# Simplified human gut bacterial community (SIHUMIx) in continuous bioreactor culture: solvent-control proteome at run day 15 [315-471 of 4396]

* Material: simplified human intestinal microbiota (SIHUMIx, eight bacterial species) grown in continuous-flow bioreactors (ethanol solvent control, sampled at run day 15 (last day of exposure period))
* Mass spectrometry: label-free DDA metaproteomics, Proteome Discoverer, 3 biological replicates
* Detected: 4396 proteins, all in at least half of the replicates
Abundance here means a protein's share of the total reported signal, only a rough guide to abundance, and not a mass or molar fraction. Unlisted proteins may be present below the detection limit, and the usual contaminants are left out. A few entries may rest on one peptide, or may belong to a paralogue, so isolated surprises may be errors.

| Id | Accession | Name | Organism | Share (%) |
| --- | --- | --- | --- | --- |
| BT_2016 | Q8A670 | dTDP-glucose 4,6-dehydratase OS | Bacteroides thetaiotaomicron | 0.069 |
| BT_2781 | Q8A423 | Putative mannose-1-phosphate guanylyltransferase OS | Bacteroides thetaiotaomicron | 0.068 |
| BT_3655 | Q8A1K6 | Arabinosidase OS | Bacteroides thetaiotaomicron | 0.068 |
| A0A6P1Z9F5 | A0A6P1Z9F5 | ABC transporter ATP-binding protein OS |  | 0.068 |
| rpsR | Q8A5S6 | Small ribosomal subunit protein bS18 | Bacteroides thetaiotaomicron | 0.068 |
| cysN | Q8AAP9 | Sulfate adenylyltransferase subunit 1 | Bacteroides thetaiotaomicron | 0.068 |
| lpp | P69776 | Major outer membrane lipoprotein Lpp | Escherichia coli | 0.067 |
| BT_3687 | Q8A1H4 | Glycosyl hydrolase, family 88 OS | Bacteroides thetaiotaomicron | 0.067 |
| rplW | Q8A478 | 50S ribosomal protein L23 OS | Bacteroides thetaiotaomicron | 0.067 |
| BT_1491 | Q8A7N3 | DUF4465 domain-containing protein | Bacteroides thetaiotaomicron | 0.067 |
| guaA1 | Q89ZV6 | GMP synthase [glutamine-hydrolyzing] 1 | Bacteroides thetaiotaomicron | 0.067 |
| BT_3892 | Q8A0X9 | Branched-chain-amino-acid transaminase OS | Bacteroides thetaiotaomicron | 0.066 |
| BT_2052 | Q8A634 | Putative membrane protein OS | Bacteroides thetaiotaomicron | 0.066 |
| BT_1364 | Q8A810 | Beta sliding clamp OS | Bacteroides thetaiotaomicron | 0.066 |
| BT_1151 | Q8A8L6 | DUF1015 domain-containing protein | Bacteroides thetaiotaomicron | 0.065 |
| pfkA1 | Q8A8R5 | ATP-dependent 6-phosphofructokinase 1 | Bacteroides thetaiotaomicron | 0.065 |
| BT_4047 | Q8A0H4 | Alpha-2-macroglobulin-like protein OS | Bacteroides thetaiotaomicron | 0.065 |
| BT_0372 | Q8AAU2 | Aldose 1-epimerase OS | Bacteroides thetaiotaomicron | 0.064 |
| BT_2627 | Q8A4H2 | Putative cell surface protein, have conserved domain OS | Bacteroides thetaiotaomicron | 0.064 |
| BT_3469 | Q8A237 | Probable secreted glycosyl hydrolase OS | Bacteroides thetaiotaomicron | 0.064 |
| nusA | Q8A2A2 | Transcription termination/antitermination protein NusA OS | Bacteroides thetaiotaomicron | 0.063 |
| rpsF | Q8A5S5 | Small ribosomal subunit protein bS6 | Bacteroides thetaiotaomicron | 0.063 |
| rpmB | Q8A999 | Large ribosomal subunit protein bL28 | Bacteroides thetaiotaomicron | 0.063 |
| pflB | P09373 | Formate acetyltransferase 1 | Escherichia coli | 0.063 |
| BT_1476 | Q8A7P8 | Aspartate aminotransferase OS | Bacteroides thetaiotaomicron | 0.062 |
| gyrB | Q8A277 | DNA gyrase subunit B OS | Bacteroides thetaiotaomicron | 0.062 |
| BT_1301 | Q8A873 | ATP synthase subunit E OS | Bacteroides thetaiotaomicron | 0.062 |
| BT_3871 | Q8A100 | Adenylosuccinate lyase OS | Bacteroides thetaiotaomicron | 0.062 |
| glmS | Q8AAB1 | Glutamine--fructose-6-phosphate aminotransferase [isomerizing] | Bacteroides thetaiotaomicron | 0.062 |
| BT_0924 | Q8A993 | S-layer domain containing protein OS | Bacteroides thetaiotaomicron | 0.061 |
| BT_3823 | Q8A144 | Putative bacterioferritin-related protein OS | Bacteroides thetaiotaomicron | 0.061 |
| BT_4312 | Q89ZR4 | Seryl-tRNA synthetase OS | Bacteroides thetaiotaomicron | 0.061 |
| BT_4670 | Q89YR1 | SusD homolog OS | Bacteroides thetaiotaomicron | 0.06 |
| BT_3263 | Q8A2P2 | 2-deoxy-D-ribose 5-phosphate aldolase OS | Bacteroides thetaiotaomicron | 0.06 |
| BT_4664 | Q89YR7 | Tryptophan synthase OS | Bacteroides thetaiotaomicron | 0.06 |
| BT_4243 | Q89ZX8 | Glycosyl hydrolase family 109 protein 1 | Bacteroides thetaiotaomicron | 0.06 |
| nifJ | B0MBA7 | Pyruvate synthase OS | Anaerostipes caccae | 0.06 |
| A0A6P1Z7G5 | A0A6P1Z7G5 | 10 kDa chaperonin OS |  | 0.06 |
| rplT | Q8AAN9 | Large ribosomal subunit protein bL20 | Bacteroides thetaiotaomicron | 0.059 |
| BT_0748 | Q8A9R7 | Phosphoribosyl pyrophosphate synthase OS | Bacteroides thetaiotaomicron | 0.059 |
| A0A6P1Z2W3 | A0A6P1Z2W3 | Chaperone protein DnaK OS |  | 0.059 |
| BT_4306 | Q89ZS0 | DUF4270 domain-containing protein | Bacteroides thetaiotaomicron | 0.059 |
| BT_4612 | Q89YW9 | Saccharopine dehydrogenase OS | Bacteroides thetaiotaomicron | 0.059 |
| BT_2759 | Q8A444 | DUF2795 domain-containing protein | Bacteroides thetaiotaomicron | 0.059 |
| BT_0518 | Q8AAE7 | Bifunctional purine biosynthesis protein, putative 5-aminoimidazole-4-carboxamide ribonucleotide(AICAR) transformylase/IMP cyclohydrolase OS | Bacteroides thetaiotaomicron | 0.059 |
| BT_3725 | Q8A1E1 | Putative outer membrane protein OS | Bacteroides thetaiotaomicron | 0.059 |
| BT_4246 | Q89ZX5 | SusD homolog OS | Bacteroides thetaiotaomicron | 0.059 |
| BT_4120 | Q8A0A1 | Fibronectin, type III OS | Bacteroides thetaiotaomicron | 0.058 |
| BT_4185 | Q8A036 | Xylosidase/arabinosidase OS | Bacteroides thetaiotaomicron | 0.058 |
| efp | Q8A1F7 | Elongation factor P | Bacteroides thetaiotaomicron | 0.058 |
| BT_3338 | Q8A2G7 | AcrB/AcrD family multidrug resistance protein OS | Bacteroides thetaiotaomicron | 0.058 |
| BT_1871 | Q8A6L0 | Retaining alpha-galactosidase | Bacteroides thetaiotaomicron | 0.058 |
| lysS | Q8A5W4 | Lysine--tRNA ligase | Bacteroides thetaiotaomicron | 0.058 |
| A0A6P1YVW3 | A0A6P1YVW3 | CO-methylating acetyl-CoA synthase OS |  | 0.058 |
| proS | Q8A988 | Proline--tRNA ligase | Bacteroides thetaiotaomicron | 0.058 |
| BT_2753 | Q8A450 | Putative transmembrane protein OS | Bacteroides thetaiotaomicron | 0.057 |
| BT_4244 | Q89ZX7 | Peptidase M60 domain-containing protein OS | Bacteroides thetaiotaomicron | 0.057 |
| BT_4240 | Q89ZY1 | APH domain-containing protein OS | Bacteroides thetaiotaomicron | 0.057 |
| eno | P0A6P9 | Enolase | Escherichia coli | 0.057 |
| A0A6P1YTF2 | A0A6P1YTF2 | L-threonine dehydratase catabolic TdcB OS |  | 0.056 |
| BT_1499 | Q8A7M5 | DNA-binding protein HU OS | Bacteroides thetaiotaomicron | 0.056 |
| argS | Q8A3X5 | Arginine--tRNA ligase | Bacteroides thetaiotaomicron | 0.056 |
| BT_0316 | Q8AAZ6 | Putative hemin receptor OS | Bacteroides thetaiotaomicron | 0.056 |
| A0A6P1Z847 | A0A6P1Z847 | Alanine dehydrogenase OS |  | 0.056 |
| lysU | P0A8N5 | Lysine--tRNA ligase, heat inducible | Escherichia coli | 0.055 |
| rpsM | P0A7S9 | Small ribosomal subunit protein uS13 | Escherichia coli | 0.055 |
| BT_3724 | Q8A1E2 | Cationic outer membrane protein OS | Bacteroides thetaiotaomicron | 0.055 |
| BT_0883 | Q8A9D2 | zf-RING_7 domain-containing protein OS | Bacteroides thetaiotaomicron | 0.055 |
| BT_1325 | Q8A849 | Glutamine--tRNA ligase OS | Bacteroides thetaiotaomicron | 0.055 |
| BT_2522 | Q8A4S5 | Xaa-Pro aminopeptidase OS | Bacteroides thetaiotaomicron | 0.055 |
| infC | Q8AAP1 | Translation initiation factor IF-3 | Bacteroides thetaiotaomicron | 0.055 |
| BT_4193 | Q8A028 | Dipeptidyl peptidase IV OS | Bacteroides thetaiotaomicron | 0.054 |
| mreB | Q8A154 | Cell shape-determining protein MreB OS | Bacteroides thetaiotaomicron | 0.054 |
| BT_2071 | Q8A615 | Isocitrate dehydrogenase | Bacteroides thetaiotaomicron | 0.054 |
| BT_3743 | Q8A1C3 | DUF5018 domain-containing protein | Bacteroides thetaiotaomicron | 0.054 |
| gcvP | Q8A8M0 | Glycine dehydrogenase (decarboxylating) | Bacteroides thetaiotaomicron | 0.054 |
| lpxC/fabZ | Q8A015 | Bifunctional enzyme LpxC/FabZ | Bacteroides thetaiotaomicron | 0.054 |
| A0A6P1YTL4 | A0A6P1YTL4 | Acetyl-CoA decarbonylase/synthase complex subunit gamma OS |  | 0.054 |
| BT_3146 | Q8A309 | TenA family transcriptional activator-like protein OS | Bacteroides thetaiotaomicron | 0.053 |
| hisS | Q8A6N7 | Histidine--tRNA ligase | Bacteroides thetaiotaomicron | 0.053 |
| rny | Q89ZG0 | Ribonuclease Y | Bacteroides thetaiotaomicron | 0.053 |
| frr | Q8A5J0 | Ribosome-recycling factor | Bacteroides thetaiotaomicron | 0.053 |
| BT_2123 | Q8A5W3 | Glycerol-3-phosphate dehydrogenase OS | Bacteroides thetaiotaomicron | 0.052 |
| ffh | Q8A7C3 | Signal recognition particle protein OS | Bacteroides thetaiotaomicron | 0.052 |
| rho | Q8A7C9 | Transcription termination factor Rho OS | Bacteroides thetaiotaomicron | 0.052 |
| BT_4254 | Q89ZW7 | Putative TPR domain protein OS | Bacteroides thetaiotaomicron | 0.052 |
| BT_4373 | Q89ZK4 | Putative lipoprotein OS | Bacteroides thetaiotaomicron | 0.052 |
| BT_1226 | Q8A8E1 | Putative long-chain-fatty-acid--CoA ligase OS | Bacteroides thetaiotaomicron | 0.052 |
| BT_4295 | Q89ZT1 | Putative chitobiase OS | Bacteroides thetaiotaomicron | 0.052 |
| BT_2229 | Q8A5L0 | Thioredoxin OS | Bacteroides thetaiotaomicron | 0.052 |
| BT_3129 | Q8A326 | Putative flagellar motor protein MotB OS | Bacteroides thetaiotaomicron | 0.051 |
| A0A6P1Z730 | A0A6P1Z730 | ABC transporter substrate-binding protein OS |  | 0.051 |
| BT_3550 | Q8A1V8 | Putative long-chain-fatty-acid--CoA ligase OS | Bacteroides thetaiotaomicron | 0.05 |
| rplR | Q8A492 | Large ribosomal subunit protein uL18 | Bacteroides thetaiotaomicron | 0.05 |
| A0A6P1Z9D2 | A0A6P1Z9D2 | Glycoside hydrolase family 32 protein OS |  | 0.05 |
| BT_4591 | Q89YY9 | Putative nitrogen utilization substance protein OS | Bacteroides thetaiotaomicron | 0.049 |
| bipA | Q8A417 | 50S ribosomal subunit assembly factor BipA OS | Bacteroides thetaiotaomicron | 0.049 |
| BT_3727 | Q8A1D9 | Exo-alpha-sialidase | Bacteroides thetaiotaomicron | 0.049 |
| BT_1196 | Q8A8H1 | Pyruvate carboxylase subunit B OS | Bacteroides thetaiotaomicron | 0.049 |
| BT_3115 | Q8A340 | Putative proline dehydrogenase/delta-1-pyrroline-5-carboxylate dehydraogenase OS | Bacteroides thetaiotaomicron | 0.049 |
| BT_3235 | Q8A2S0 | BACON domain-containing protein | Bacteroides thetaiotaomicron | 0.049 |
| BT_0565 | Q8AAA0 | Putative heat shock protein OS | Bacteroides thetaiotaomicron | 0.049 |
| A0A6P1Z128 | A0A6P1Z128 | Cold-shock protein OS |  | 0.048 |
| BT_0837 | Q8A9H8 | ATP-dependent protease OS | Bacteroides thetaiotaomicron | 0.048 |
| groS | C4IEM0 | 10 kDa chaperonin OS | Clostridium butyricum | 0.048 |
| BT_3767 | Q8A199 | Lactaldehyde reductase OS | Bacteroides thetaiotaomicron | 0.048 |
| purT | Q8A9W1 | Formate-dependent phosphoribosylglycinamide formyltransferase | Bacteroides thetaiotaomicron | 0.048 |
| BT_3527 | Q8A1Y1 | Alpha-1,2-mannosidase OS | Bacteroides thetaiotaomicron | 0.048 |
| gcvT | Q89YZ6 | Aminomethyltransferase | Bacteroides thetaiotaomicron | 0.048 |
| BT_2118 | Q8A5W8 | Transporter, AcrB/D/F family OS | Bacteroides thetaiotaomicron | 0.048 |
| BT_1040 | Q8A8X7 | SusC homolog OS | Bacteroides thetaiotaomicron | 0.048 |
| BT_4101 | Q8A0C0 | Alanine racemase OS | Bacteroides thetaiotaomicron | 0.048 |
| BT_2257 | Q8A5I2 | Lipoprotein, putative OS | Bacteroides thetaiotaomicron | 0.048 |
| BT_0553 | Q8AAB2 | Glutamate synthase, large subunit OS | Bacteroides thetaiotaomicron | 0.048 |
| A0A6P1Z7B4 | A0A6P1Z7B4 | FAD-dependent oxidoreductase OS |  | 0.048 |
| recA | Q45791 | Protein RecA | Bacteroides thetaiotaomicron | 0.048 |
| BT_1579 | Q8A7E5 | DUF4468 domain-containing protein OS | Bacteroides thetaiotaomicron | 0.048 |
| A0A6P1Z1D8 | A0A6P1Z1D8 | Uronate isomerase OS |  | 0.047 |
| A0A6P1Z771 | A0A6P1Z771 | Triosephosphate isomerase OS |  | 0.047 |
| BT_4050 | Q8A0H1 | Lactase OS | Bacteroides thetaiotaomicron | 0.047 |
| BT_2816 | Q8A3Y8 | TPR domain-containing protein OS | Bacteroides thetaiotaomicron | 0.047 |
| rpsO | Q8A418 | Small ribosomal subunit protein uS15 | Bacteroides thetaiotaomicron | 0.047 |
| BT_0735 | Q8A9T0 | Aspartate decarboxylase AsdA OS | Bacteroides thetaiotaomicron | 0.047 |
| BT_p548229 | Q8ABW9 | Fimbrillin family protein | Bacteroides thetaiotaomicron | 0.047 |
| leuS | Q8A329 | Leucine--tRNA ligase | Bacteroides thetaiotaomicron | 0.047 |
| BT_1998 | Q8A688 | Anaerobic ribonucleoside-triphosphate reductase OS | Bacteroides thetaiotaomicron | 0.046 |
| ANACAC_01074 | B0MBQ3 | ABC transporter permease | Anaerostipes caccae | 0.046 |
| BT_0329 | Q8AAY3 | Ketoisovalerate oxidoreductase subunit vorA OS | Bacteroides thetaiotaomicron | 0.046 |
| BT_3443 | Q8A263 | YqeY-like protein OS | Bacteroides thetaiotaomicron | 0.046 |
| BT_1435 | Q8A7T9 | YtxH domain-containing protein | Bacteroides thetaiotaomicron | 0.046 |
| BT_1356 | Q8A818 | Putative capsule polysaccharide export protein OS | Bacteroides thetaiotaomicron | 0.046 |
| A0A6P1YTW1 | A0A6P1YTW1 | Dihydropteroate synthase OS |  | 0.046 |
| BT_3337 | Q8A2G8 | Outer membrane protein oprM, multidrug resistance protein OS | Bacteroides thetaiotaomicron | 0.046 |
| BT_1688 | Q8A737 | Biotin carboxyl carrier protein (BCCP) OS | Bacteroides thetaiotaomicron | 0.046 |
| BT_3683 | Q8A1H8 | Beta-glucanase OS | Bacteroides thetaiotaomicron | 0.045 |
| BT_0237 | Q8AB73 | Dipeptidyl-peptidase OS | Bacteroides thetaiotaomicron | 0.045 |
| BT_2119 | Q8A5W7 | Transmembrane protein, possibly involved in transport OS | Bacteroides thetaiotaomicron | 0.045 |
| BT_1872 | Q8A6K9 | Periplasmic beta-glucosidase OS | Bacteroides thetaiotaomicron | 0.045 |
| BT_4166 | Q8A055 | Putative lipoprotein OS | Bacteroides thetaiotaomicron | 0.045 |
| BT_1969 | Q8A6B5 | NADP-dependent malate dehydrogenase OS | Bacteroides thetaiotaomicron | 0.045 |
| BT_0502 | Q8AAG3 | TonB-dependent outer membrane receptor OS | Bacteroides thetaiotaomicron | 0.045 |
| BT_3355 | Q8A2F0 | Putative auxin-regulated protein OS | Bacteroides thetaiotaomicron | 0.045 |
| sucC | Q8A9M7 | Succinate--CoA ligase [ADP-forming] subunit beta | Bacteroides thetaiotaomicron | 0.045 |
| A0A6P1Z0F0 | A0A6P1Z0F0 | Extracellular solute-binding protein OS |  | 0.045 |
| A0A6P1YW95 | A0A6P1YW95 | Oxaloacetate decarboxylase subunit alpha OS |  | 0.045 |
| BT_1298 | Q8A876 | V-type ATP synthase subunit B OS | Bacteroides thetaiotaomicron | 0.044 |
| BT_3003 | Q8A3F1 | Toll-Interleukin receptor OS | Bacteroides thetaiotaomicron | 0.044 |
| A0A6P1YYT3 | A0A6P1YYT3 | V-type ATP synthase alpha chain OS |  | 0.044 |
| BT_0901 | Q8A9B4 | Putative universal stress protein UspA OS | Bacteroides thetaiotaomicron | 0.044 |
| A0A6P1Z4R2 | A0A6P1Z4R2 | Selenium-dependent xanthine dehydrogenase OS |  | 0.044 |
| BT_0331 | Q8AAY1 | Ketoisovalerate oxidoreductase subunit vorB OS | Bacteroides thetaiotaomicron | 0.044 |
| BT_1935 | Q8A6E9 | HEAT repeat domain-containing protein | Bacteroides thetaiotaomicron | 0.044 |
| pgi | B0MH85 | Glucose-6-phosphate isomerase OS | Anaerostipes caccae | 0.044 |
| BT_0785 | Q8A9N0 | Glutamine synthetase I OS | Bacteroides thetaiotaomicron | 0.044 |
| BT_0408 | Q8AAQ6 | YtxH domain-containing protein | Bacteroides thetaiotaomicron | 0.044 |
| BT_3294 | Q8A2L1 | Putative alpha-glucosidase OS | Bacteroides thetaiotaomicron | 0.043 |
| A0A6P1Z3C0 | A0A6P1Z3C0 | ATP-dependent 6-phosphofructokinase OS |  | 0.043 |